Title: Neuronal acetylcholine receptor subunit alpha-4 (CHRNA4) in Homo sapiens

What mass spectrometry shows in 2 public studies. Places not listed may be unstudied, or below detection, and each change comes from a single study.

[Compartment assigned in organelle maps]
endoplasmic reticulum (UniProt gives synaptic cell membrane and cell membrane) [iNeurons]

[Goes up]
day 7 of neuronal differentiation vs undifferentiated iPSCs [human KOLF2.1J iPSCs differentiated into neurons in culture]: 1700-fold (n=5)
day 10 of neuronal differentiation vs undifferentiated iPSCs [human KOLF2.1J iPSCs differentiated into neurons in culture]: 13000-fold (n=5)
day 14 of neuronal differentiation vs undifferentiated iPSCs [human KOLF2.1J iPSCs differentiated into neurons in culture]: 14000-fold (n=5)
day 21 of neuronal differentiation vs undifferentiated iPSCs [human KOLF2.1J iPSCs differentiated into neurons in culture]: 20000-fold (n=5)
day 28 of neuronal differentiation vs undifferentiated iPSCs [human KOLF2.1J iPSCs differentiated into neurons in culture]: 20000-fold (n=5)